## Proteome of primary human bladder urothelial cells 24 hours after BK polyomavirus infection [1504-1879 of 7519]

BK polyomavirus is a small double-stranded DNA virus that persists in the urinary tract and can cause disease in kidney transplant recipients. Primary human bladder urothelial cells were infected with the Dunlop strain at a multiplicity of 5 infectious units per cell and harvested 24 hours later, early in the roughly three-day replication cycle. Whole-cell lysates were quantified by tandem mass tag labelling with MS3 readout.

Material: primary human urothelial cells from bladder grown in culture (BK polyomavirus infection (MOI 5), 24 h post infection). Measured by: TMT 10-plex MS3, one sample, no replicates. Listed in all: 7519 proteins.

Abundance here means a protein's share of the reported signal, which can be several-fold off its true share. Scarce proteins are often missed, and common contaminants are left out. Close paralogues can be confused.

1504. DDX42 [Q86XP3]: 0.017%
1505. LMAN2 [Q12907]: 0.017%
1506. AIMP2 [Q13155]: 0.017%
1507. EIF1AX [P47813]: 0.017%
1508. ACOT7 [O00154]: 0.017%
1509. PDXDC1 [Q6P996]: 0.017%
1510. GDI1 [P31150]: 0.017%
1511. CHORDC1 [Q9UHD1]: 0.017%
1512. SACS [Q9NZJ4]: 0.017%
1513. KIFBP [Q96EK5]: 0.017%
1514. ALYREF [E9PB61]: 0.017%
1515. YTHDC2 [Q9H6S0]: 0.017%
1516. TNPO1 [Q92973]: 0.017%
1517. PSPH [P78330]: 0.017%
1518. CBR1 [P16152]: 0.017%
1519. PPP2R5D [Q14738]: 0.017%
1520. WDR91 [A4D1P6]: 0.017%
1521. SAP18 [O00422]: 0.017%
1522. FAH [P16930]: 0.017%
1523. ARHGEF1 [M0QZR4]: 0.017%
1524. PRRC1 [Q96M27]: 0.017%
1525. CIAPIN1 [Q6FI81]: 0.017%
1526. NMD3 [Q96D46]: 0.017%
1527. COPE [M0QXB4]: 0.017%
1528. PLEKHA1 [Q9HB21]: 0.017%
1529. USP10 [Q14694]: 0.017%
1530. NAV1 [Q8NEY1]: 0.017%
1531. ATP6V1C1 [P21283]: 0.017%
1532. FAM3C [Q92520]: 0.017%
1533. MRPS22 [P82650]: 0.017%
1534. ZC3H11A [O75152]: 0.017%
1535. ERBIN [Q96RT1]: 0.017%
1536. RPL38 [P63173]: 0.017%
1537. EXOSC10 [Q01780]: 0.017%
1538. PRP4K [Q13523]: 0.017%
1539. RHOA [P61586]: 0.017%
1540. AK4 [P27144]: 0.017%
1541. PPIH [O43447]: 0.017%
1542. PBDC1 [Q9BVG4]: 0.017%
1543. GPC1 [P35052]: 0.017%
1544. TIMM44 [O43615]: 0.017%
1545. PARN [O95453]: 0.017%
1546. P4HA2 [O15460]: 0.017%
1547. CPD [O75976]: 0.017%
1548. NEK9 [Q8TD19]: 0.017%
1549. GYS1 [P13807]: 0.017%
1550. TMTC3 [Q6ZXV5]: 0.017%
1551. RAPH1 [C9K0J5]: 0.017%
1552. CYCS [P99999]: 0.017%
1553. MVD [P53602]: 0.017%
1554. ACBD3 [Q9H3P7]: 0.017%
1555. WDR43 [Q15061]: 0.017%
1556. PPP2R1B [P30154]: 0.017%
1557. NHERF1 [O14745]: 0.017%
1558. WBP11 [Q9Y2W2]: 0.017%
1559. GLYR1 [Q49A26]: 0.017%
1560. FMR1 [Q06787]: 0.017%
1561. AKAP8L [Q9ULX6]: 0.017%
1562. CTR9 [Q6PD62]: 0.017%
1563. RBM19 [Q9Y4C8]: 0.017%
1564. SLC4A7 [Q9Y6M7]: 0.017%
1565. RDH11 [Q8TC12]: 0.017%
1566. RUFY2 [Q8WXA3]: 0.017%
1567. KIF2A [O00139]: 0.017%
1568. LIMCH1 [Q9UPQ0]: 0.017%
1569. SLC25A1 [P53007]: 0.017%
1570. TP63 [Q9H3D4]: 0.017%
1571. MED1 [Q15648]: 0.017%
1572. PPP1CC [P36873]: 0.017%
1573. MEMO1 [Q9Y316]: 0.017%
1574. COPS5 [Q92905]: 0.017%
1575. PPM1A [P35813]: 0.017%
1576. SMS [P52788]: 0.017%
1577. CYRIB [Q9NUQ9]: 0.017%
1578. FKBP9 [O95302]: 0.017%
1579. OSBPL3 [Q9H4L5]: 0.017%
1580. GPS1 [Q13098]: 0.017%
1581. UBR1 [Q8IWV7]: 0.017%
1582. ZFYVE16 [Q7Z3T8]: 0.017%
1583. TBC1D9B [Q66K14]: 0.017%
1584. NHSL3 [Q9P206]: 0.017%
1585. PSME1 [Q06323]: 0.017%
1586. TBL1XR1 [Q9BZK7]: 0.017%
1587. DDX47 [Q9H0S4]: 0.017%
1588. DNAJC11 [Q9NVH1]: 0.017%
1589. DDX50 [Q9BQ39]: 0.017%
1590. DCTN2 [Q13561]: 0.017%
1591. FERMT2 [Q96AC1]: 0.017%
1592. RAB18 [Q9NP72]: 0.017%
1593. PARG [Q86W56]: 0.017%
1594. STK3 [Q13188]: 0.017%
1595. POF1B [Q8WVV4]: 0.017%
1596. COG5 [Q9UP83]: 0.017%
1597. CYFIP1 [Q7L576]: 0.017%
1598. EIF2B1 [Q14232]: 0.017%
1599. DNAJC10 [Q8IXB1]: 0.017%
1600. GGA1 [Q9UJY5]: 0.017%
1601. LGALS3 [P17931]: 0.017%
1602. SYMPK [Q92797]: 0.017%
1603. SLC44A2 [Q8IWA5]: 0.017%
1604. SYK [P43405]: 0.017%
1605. PUM1 [Q5T1Z8]: 0.017%
1606. NT5C3A [Q9H0P0]: 0.017%
1607. NCOR1 [O75376]: 0.017%
1608. Large [P03071] from BK polyomavirus: 0.017%
1609. STAM [Q92783]: 0.017%
1610. RAN [J3KQE5]: 0.017%
1611. RBM27 [Q9P2N5]: 0.017%
1612. FAM98B [Q52LJ0]: 0.017%
1613. TXNDC17 [Q9BRA2]: 0.017%
1614. EHD1 [Q9H4M9]: 0.016%
1615. RPL28 [P46779]: 0.016%
1616. TRIM33 [Q9UPN9]: 0.016%
1617. KCMF1 [Q9P0J7]: 0.016%
1618. SRP14 [P37108]: 0.016%
1619. BPTF [Q12830]: 0.016%
1620. TBC1D15 [Q8TC07]: 0.016%
1621. ZNF598 [Q86UK7]: 0.016%
1622. NCK1 [P16333]: 0.016%
1623. ARHGEF7 [Q14155]: 0.016%
1624. VPS36 [Q86VN1]: 0.016%
1625. ALDH2 [P05091]: 0.016%
1626. CDC42BPA [Q5VT25]: 0.016%
1627. CRYBG3 [Q68DQ2]: 0.016%
1628. TMED9 [Q9BVK6]: 0.016%
1629. MAD1L1 [Q9Y6D9]: 0.016%
1630. AMPD2 [Q01433]: 0.016%
1631. PLEK2 [Q9NYT0]: 0.016%
1632. UTP4 [Q969X6]: 0.016%
1633. SDHB [P21912]: 0.016%
1634. GNAI2 [P04899]: 0.016%
1635. ASS1 [P00966]: 0.016%
1636. ATG7 [O95352]: 0.016%
1637. HOMER3 [Q9NSC5]: 0.016%
1638. PHF14 [O94880]: 0.016%
1639. DLG5 [Q8TDM6]: 0.016%
1640. EBNA1BP2 [H7C2Q8]: 0.016%
1641. SGTA [O43765]: 0.016%
1642. WIZ [M0QXA7]: 0.016%
1643. BANF1 [O75531]: 0.016%
1644. TBCD [J3KR97]: 0.016%
1645. CPSF6 [Q16630]: 0.016%
1646. ANAPC7 [Q9UJX3]: 0.016%
1647. TNRC6B [Q9UPQ9]: 0.016%
1648. CEMIP2 [Q9UHN6]: 0.016%
1649. VPS41 [P49754]: 0.016%
1650. FUS [P35637]: 0.016%
1651. SRSF4 [Q08170]: 0.016%
1652. RIPK1 [Q13546]: 0.016%
1653. SERPINE2 [P07093]: 0.016%
1654. SIPA1L1 [O43166]: 0.016%
1655. STIM1 [Q13586]: 0.016%
1656. PPP1R7 [Q15435]: 0.016%
1657. NUP160 [Q12769]: 0.016%
1658. H2AC11 [P0C0S8]: 0.016%
1659. H1-5 [P16401]: 0.016%
1660. GPX4 [P36969]: 0.016%
1661. THSD4 [Q6ZMP0]: 0.016%
1662. RRS1 [Q15050]: 0.016%
1663. VPS37B [Q9H9H4]: 0.016%
1664. AP1G1 [B3KXW5]: 0.016%
1665. PPP6R3 [Q5H9R7]: 0.016%
1666. YJU2 [Q9BW85]: 0.016%
1667. PUS1 [Q9Y606]: 0.016%
1668. ACAP2 [Q15057]: 0.016%
1669. ARPC1B [O15143]: 0.016%
1670. PPP2R5A [Q15172]: 0.016%
1671. MAGOHB [Q96A72]: 0.016%
1672. IWS1 [Q96ST2]: 0.016%
1673. RPL22 [P35268]: 0.016%
1674. VPS13A [Q96RL7]: 0.016%
1675. CHERP [J3QK89]: 0.016%
1676. COG6 [Q9Y2V7]: 0.016%
1677. WASHC4 [Q2M389]: 0.016%
1678. NF1 [P21359]: 0.016%
1679. ATXN2 [Q99700]: 0.016%
1680. CDC23 [Q9UJX2]: 0.016%
1681. ERLIN1 [O75477]: 0.016%
1682. CAPZA1 [P52907]: 0.016%
1683. NDUFA9 [Q16795]: 0.016%
1684. RPL27 [K7ELC7]: 0.016%
1685. CASP4 [P49662]: 0.016%
1686. CYB5R1 [Q9UHQ9]: 0.016%
1687. PLRG1 [O43660]: 0.016%
1688. IQGAP3 [Q86VI3]: 0.016%
1689. HTRA1 [Q92743]: 0.016%
1690. TXLNG [Q9NUQ3]: 0.016%
1691. RBM26 [Q5T8P6]: 0.016%
1692. DVL2 [O14641]: 0.016%
1693. RPS14 [P62263]: 0.016%
1694. RSU1 [Q15404]: 0.016%
1695. RPS27L [H0YMV8]: 0.016%
1696. NAXE [Q8NCW5]: 0.016%
1697. NDUFV2 [E7EPT4]: 0.016%
1698. GOLGA5 [Q8TBA6]: 0.016%
1699. DLGAP4 [Q9Y2H0]: 0.016%
1700. LRPAP1 [P30533]: 0.016%
1701. RAB11B [Q15907]: 0.016%
1702. TNS3 [Q68CZ2]: 0.016%
1703. CSNK1A1 [P48729]: 0.016%
1704. FRG1 [Q14331]: 0.016%
1705. ZW10 [O43264]: 0.016%
1706. ZC3H18 [E7ERS3]: 0.016%
1707. ATRX [P46100]: 0.016%
1708. CYP51A1 [Q16850]: 0.016%
1709. FBLIM1 [Q8WUP2]: 0.016%
1710. RPS20 [P60866]: 0.016%
1711. ANAPC1 [Q9H1A4]: 0.016%
1712. PLCH2 [O75038]: 0.016%
1713. EIF2B3 [Q9NR50]: 0.016%
1714. TM9SF3 [Q9HD45]: 0.016%
1715. NUP188 [Q5SRE5]: 0.016%
1716. C1QBP [Q07021]: 0.016%
1717. HDGFL2 [Q7Z4V5]: 0.016%
1718. LIG3 [P49916]: 0.016%
1719. RPL26 [P61254]: 0.016%
1720. GFUS [Q13630]: 0.016%
1721. CDK1 [P06493]: 0.016%
1722. TBCE [Q15813]: 0.016%
1723. PIP4K2B [P78356]: 0.016%
1724. NCOR2 [Q9Y618]: 0.016%
1725. TPD52L2 [O43399]: 0.016%
1726. PSMD4 [Q5VWC4]: 0.016%
1727. PKN2 [Q16513]: 0.016%
1728. GMPPA [Q96IJ6]: 0.016%
1729. MED12 [Q93074]: 0.016%
1730. SLC25A12 [O75746]: 0.016%
1731. AHCYL2 [Q96HN2]: 0.016%
1732. HNRNPH3 [P31942]: 0.016%
1733. MIA2 [G3V599]: 0.016%
1734. KNTC1 [P50748]: 0.016%
1735. SNRPD3 [P62318]: 0.015%
1736. GOLGA1 [Q92805]: 0.015%
1737. MTCL1 [Q9Y4B5]: 0.015%
1738. SNX5 [Q9Y5X3]: 0.015%
1739. NPLOC4 [Q8TAT6]: 0.015%
1740. PFDN2 [Q9UHV9]: 0.015%
1741. FBXO22 [Q8NEZ5]: 0.015%
1742. RNH1 [P13489]: 0.015%
1743. WASL [O00401]: 0.015%
1744. ELOC [Q15369]: 0.015%
1745. RPL9 [P32969]: 0.015%
1746. FGD6 [Q6ZV73]: 0.015%
1747. TEX2 [Q8IWB9]: 0.015%
1748. GNAS [Q5JWF2]: 0.015%
1749. PPP3CB [P16298]: 0.015%
1750. MRPS9 [P82933]: 0.015%
1751. KIF3A [E9PES4]: 0.015%
1752. RPL24 [P83731]: 0.015%
1753. ACSL4 [O60488]: 0.015%
1754. ACTR1A [P61163]: 0.015%
1755. RAB8A [P61006]: 0.015%
1756. HIP1R [O75146]: 0.015%
1757. BCL2L2 [Q92843]: 0.015%
1758. CCDC186 [Q7Z3E2]: 0.015%
1759. COG3 [Q96JB2]: 0.015%
1760. SLC16A3 [O15427]: 0.015%
1761. APEX1 [P27695]: 0.015%
1762. KIF13B [Q9NQT8]: 0.015%
1763. SRSF2 [Q01130]: 0.015%
1764. FLOT2 [E7EMK3]: 0.015%
1765. MTA1 [Q13330]: 0.015%
1766. DHX38 [Q92620]: 0.015%
1767. PTPRK [Q15262]: 0.015%
1768. EIF2B2 [P49770]: 0.015%
1769. SPCS2 [E9PI68]: 0.015%
1770. COG7 [P83436]: 0.015%
1771. TOR1AIP1 [J3KN66]: 0.015%
1772. EIF3M [Q7L2H7]: 0.015%
1773. MARK3 [J3KNR0]: 0.015%
1774. RELCH [Q9P260]: 0.015%
1775. DIS3L2 [Q8IYB7]: 0.015%
1776. PTGES3 [Q15185]: 0.015%
1777. NCAPG [Q9BPX3]: 0.015%
1778. CEP55 [Q53EZ4]: 0.015%
1779. NBEAL1 [Q6ZS30]: 0.015%
1780. CAB39 [Q9Y376]: 0.015%
1781. PPIE [Q9UNP9]: 0.015%
1782. MRPL1 [Q9BYD6]: 0.015%
1783. CORO1B [Q9BR76]: 0.015%
1784. ARHGEF10 [O15013]: 0.015%
1785. PPM1B [O75688]: 0.015%
1786. WDR18 [Q9BV38]: 0.015%
1787. ABCC1 [P33527]: 0.015%
1788. RRP1 [P56182]: 0.015%
1789. DHFR [P00374]: 0.015%
1790. TFIP11 [Q9UBB9]: 0.015%
1791. RHBDF2 [Q6PJF5]: 0.015%
1792. XPOT [O43592]: 0.015%
1793. SOWAHC [Q53LP3]: 0.015%
1794. ATP5IF1 [Q9UII2]: 0.015%
1795. RASAL2 [Q9UJF2]: 0.015%
1796. DMXL1 [Q9Y485]: 0.015%
1797. EWSR1 [Q01844]: 0.015%
1798. CDK5RAP3 [Q96JB5]: 0.015%
1799. STT3B [Q8TCJ2]: 0.015%
1800. MTIF2 [P46199]: 0.015%
1801. DLG1 [Q12959]: 0.015%
1802. SAMM50 [Q9Y512]: 0.015%
1803. MACROH2A2 [Q9P0M6]: 0.015%
1804. OSBPL6 [Q9BZF3]: 0.015%
1805. ATL2 [Q8NHH9]: 0.015%
1806. SH3KBP1 [Q96B97]: 0.015%
1807. EFNB1 [P98172]: 0.015%
1808. PSME2 [Q9UL46]: 0.015%
1809. LARP7 [Q4G0J3]: 0.015%
1810. PLEKHA5 [Q9HAU0]: 0.015%
1811. SEPHS1 [P49903]: 0.015%
1812. ACADM [Q5T4U5]: 0.015%
1813. SIN3A [Q96ST3]: 0.015%
1814. UTP18 [Q9Y5J1]: 0.015%
1815. DLAT [P10515]: 0.015%
1816. UBE2L3 [P68036]: 0.015%
1817. WDR75 [Q8IWA0]: 0.015%
1818. GRB2 [P62993]: 0.015%
1819. PPP1R10 [Q96QC0]: 0.015%
1820. ELP2 [Q6IA86]: 0.015%
1821. IST1 [P53990]: 0.015%
1822. HERC4 [Q5GLZ8]: 0.015%
1823. ERMP1 [Q7Z2K6]: 0.015%
1824. MRPL44 [Q9H9J2]: 0.015%
1825. PTPN9 [P43378]: 0.015%
1826. ACSF2 [Q96CM8]: 0.015%
1827. MED14 [O60244]: 0.015%
1828. DCTD [P32321]: 0.015%
1829. ANAPC5 [Q9UJX4]: 0.015%
1830. FMNL2 [Q96PY5]: 0.015%
1831. RAP1B [P61224]: 0.015%
1832. CHCHD3 [C9JRZ6]: 0.015%
1833. APLP2 [Q06481]: 0.015%
1834. PPP3R1 [D3YTA9]: 0.015%
1835. COMT [P21964]: 0.015%
1836. VTA1 [Q9NP79]: 0.015%
1837. CLTB [P09497]: 0.015%
1838. PTMS [P20962]: 0.015%
1839. RPL7L1 [Q6DKI1]: 0.015%
1840. PPIL2 [Q13356]: 0.015%
1841. FILIP1L [Q4L180]: 0.015%
1842. METTL3 [Q86U44]: 0.015%
1843. PDE12 [Q6L8Q7]: 0.015%
1844. ZDHHC5 [Q9C0B5]: 0.015%
1845. PSMB2 [P49721]: 0.015%
1846. SRSF5 [Q13243]: 0.015%
1847. TOMM34 [Q15785]: 0.015%
1848. ITSN2 [Q9NZM3]: 0.015%
1849. GATD3 [P0DPI2]: 0.015%
1850. GCLM [P48507]: 0.015%
1851. GIPC1 [O14908]: 0.015%
1852. DAZAP1 [Q96EP5]: 0.015%
1853. CDC27 [P30260]: 0.015%
1854. HKDC1 [Q2TB90]: 0.015%
1855. DNAJB11 [Q9UBS4]: 0.015%
1856. PTK2B [Q14289]: 0.015%
1857. DHRS7 [Q9Y394]: 0.015%
1858. ASL [P04424]: 0.015%
1859. MCMBP [Q9BTE3]: 0.015%
1860. SNX9 [Q9Y5X1]: 0.015%
1861. ITSN1 [Q15811]: 0.015%
1862. PDIA5 [Q14554]: 0.015%
1863. DDX6 [P26196]: 0.015%
1864. LRRFIP2 [Q9Y608]: 0.015%
1865. RBM10 [P98175]: 0.015%
1866. APPL1 [Q9UKG1]: 0.015%
1867. SNRPB2 [P08579]: 0.015%
1868. TIPRL [O75663]: 0.015%
1869. SERPINB8 [P50452]: 0.014%
1870. K7EKZ2: 0.014%
1871. ITCH [Q96J02]: 0.014%
1872. YTHDF3 [Q7Z739]: 0.014%
1873. CLCA4 [Q14CN2]: 0.014%
1874. SLC25A13 [Q9UJS0]: 0.014%
1875. NHS [Q6T4R5]: 0.014%
1876. SQSTM1 [Q13501]: 0.014%
1877. UBXN1 [Q04323]: 0.014%
1878. PDCD4 [Q53EL6]: 0.014%
1879. CGN [Q9P2M7]: 0.014%